Plasma oxylipins in male C57BL/6N mice on a coconut oil high-fat diet versus chow

Male C57BL/6N mice ate either a 40 kcal% coconut oil high-fat diet or standard chow for 24 weeks from weaning, and plasma oxylipins were then quantified by targeted LC-MS/MS. Coconut oil is mostly saturated fat and supplies little linoleic acid or omega-3 fatty acid, whereas chow is a grain-based diet that contains some of both.

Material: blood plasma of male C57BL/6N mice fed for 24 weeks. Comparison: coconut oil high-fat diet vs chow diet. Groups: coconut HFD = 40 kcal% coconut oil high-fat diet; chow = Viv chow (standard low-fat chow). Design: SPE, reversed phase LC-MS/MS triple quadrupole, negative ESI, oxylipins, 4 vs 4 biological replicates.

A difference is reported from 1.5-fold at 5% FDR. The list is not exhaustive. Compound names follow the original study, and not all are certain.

Of 50 compounds tested, 8 were higher and 18 lower in “coconut HFD” than in “chow”.

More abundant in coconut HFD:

| Name | Fold change | Replicates agreeing |
| --- | --- | --- |
| 8,15-DiHETE | 7.2× | 4/4 |
| 8(9)-EpETrE | 4.9× | 4/4 |
| 15-oxoETE | 4× | 4/4 |
| 11-HETE | 3.8× | 4/4 |
| 15-HETE | 3.3× | 4/4 |
| 15-HETrE | 2.9× | 4/4 |
| 9-HETE | 2.8× | 4/4 |
| 8-HETE | 2.7× | 4/4 |

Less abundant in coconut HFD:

| Molecule | Fold change | Replicates agreeing |
| --- | --- | --- |
| 12,13-DiHOME | 9× | 4/4 |
| 14,15-DiHETE | 8.6× | 4/4 |
| 12,13-DiHODE | 6.1× | 4/4 |
| 9,10-DiHOME | 6× | 4/4 |
| 17(18)-EpETE | 5.1× | 4/4 |
| 12-HEPE | 4.9× | 4/4 |
| 9,10-DiHODE | 4.8× | 4/4 |
| 15(16)-EpODE | 4.8× | 4/4 |
| 12(13)-EpODE | 4.8× | 4/4 |
| 16(17)-EpDPE | 4.7× | 4/4 |
| 12(13)-EpOME | 4.1× | 4/4 |
| 17,18-DiHETE | 4.1× | 4/4 |
| 11,12-DiHETE | 3.9× | 4/4 |
| 15,16-DiHODE | 3.9× | 4/4 |
| 9(10)-EpOME | 3.6× | 4/4 |
| 9(10)-EpODE | 2.9× | 4/4 |
| 10,11-DiHDPE | 2.8× | 4/4 |
| 16,17-DiHDPE | 2.5× | 4/4 |

Several arachidonic acid products are higher on the coconut oil diet, including 8-, 9-, 11- and 15-HETE, 15-oxoETE and 8(9)-EpETrE. Epoxides and diols of linoleic and alpha-linolenic acid are lower, as are eicosapentaenoic acid metabolites such as 12-HEPE and 17(18)-EpETE. The two diets differ in many components besides fat type, and a similar shift appears in mice fed high-fat diets containing soybean or Plenish oil.